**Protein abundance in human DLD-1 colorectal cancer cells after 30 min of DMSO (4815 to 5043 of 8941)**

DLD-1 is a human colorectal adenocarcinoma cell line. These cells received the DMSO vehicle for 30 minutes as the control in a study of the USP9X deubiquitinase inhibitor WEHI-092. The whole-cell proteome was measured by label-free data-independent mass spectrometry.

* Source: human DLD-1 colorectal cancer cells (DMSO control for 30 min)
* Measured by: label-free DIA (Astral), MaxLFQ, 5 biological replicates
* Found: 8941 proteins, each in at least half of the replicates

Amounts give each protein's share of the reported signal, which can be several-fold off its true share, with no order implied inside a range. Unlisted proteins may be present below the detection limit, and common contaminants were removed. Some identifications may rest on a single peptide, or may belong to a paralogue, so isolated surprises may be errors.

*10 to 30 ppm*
* ACADS
* ACSS1
* ACYP2
* ADO
* AKAP17A
* ALG10B
* AMFR
* AMMECR1
* ANKZF1
* AP1S3
* ARL2BP
* ATF7
* ATG101
* ATXN7L3B
* BAG4
* BDH2
* BICD2
* BLOC1S2
* BLOC1S5
* BORCS7
* BRCA1
* BUB1B
* C1orf174
* C1orf198
* C7orf25
* CACTIN
* CAMK2G
* CAMSAP2
* CAMSAP3
* CASKIN2
* CCDC90B
* CCDC97
* CCN1
* CCNH
* CCPG1
* CD82
* CDC37L1
* CDCA2
* CDK5RAP1
* CEP135
* CHEK1
* CHMP4C
* CLCN3
* CMTR2
* COL6A1
* CRACR2A
* CYBRD1
* CYP20A1
* DAXX
* DECR2
* DIAPH3
* DNAJB9
* DNMBP
* DOP1B
* DSN1
* DTNBP1
* EDEM3
* EDRF1
* EEFSEC
* EIF1
* ELP6
* EMC9
* ENC1
* EPG5
* EPS8
* ERCC4
* ERCC6L
* EXOG
* EXTL2
* FAM111A
* FAM210A
* FGFRL1
* FHIP2A
* FHOD1
* FN1
* FRA10AC1
* FRAS1
* FUT1
* FUT8
* FYCO1
* GCC1
* GDAP1
* GEMIN8
* GJB2
* GLIPR2
* GOLGA7
* GOLT1B
* GPR180
* HAUS3
* HEMK2
* HERC2
* HLA-H
* HMGXB4
* HSDL1
* HUS1
* IMPACT
* INCENP
* INTS12
* IRAK4
* ISCA1
* ITPRID2
* KANK1
* KAT6A
* KIF3A
* KNTC1
* L2HGDH
* LARP1B
* LRATD2
* LXN
* MACO1
* MAP7D1
* MAPK8
* MAPRE3
* ME3
* MED24
* MED6
* MIEF1
* MIER1
* MIF4GD
* MIOS
* MMADHC
* MMP15
* MMP24OS
* MOCS2
* MRPS33
* MST1R
* MT1F
* MTHFSD
* MTMR3
* MTMR9
* MZT2B
* NANP
* NCS1
* NDFIP2
* NEDD1
* NF1
* NF2
* OGFOD3
* ORC6
* OSBP2
* OSBPL10
* P4HTM
* PDK3
* PGPEP1
* PIP4K2B
* PLCG2
* PLCH1
* PLEKHA5
* PMS2
* POGK
* POLR1H
* POLR3B
* POLR3D
* POLR3K
* POSTN
* PRKAR1B
* PRKRIP1
* PROCR
* PTPN9
* PTPRF
* PYGL
* RAB11FIP5
* RAB20
* RAB3D
* RABL3
* RAD1
* RAD18
* RCC1L
* REPIN1
* RIC8B
* RIPK2
* RPP14
* RPS6KA4
* RPS6KA5
* RSBN1L
* SC5D
* SDHAF2
* SERPING1
* SGTB
* SIRT5
* SIRT6
* SLC12A7
* SLC25A29
* SLC25A32
* SLC25A40
* SLC9A1
* SMAD4
* SMC5
* SRR
* STAT5B
* STING1
* STK38L
* STXBP5
* SUDS3
* TADA2B
* TAF5
* TBC1D17
* TCF25
* TCIRG1
* TGFB1I1
* TIMP1
* TJAP1
* TMED8
* TMEM129
* TMSB10
* TP53BP2
* TPK1
* TRABD
* TRAPPC1
* TRAPPC10
* TSC2
* TTI2
* UBL7
* UNK
* UPF3A
* VAV2
* VIPAS39
* VPS41
* VPS50
* WDCP
* WDR48
* WDR73
* XIAP
* YBEY
* ZC2HC1A
* ZC3H7A
* ZMIZ1
* ZNF24
* ZNF629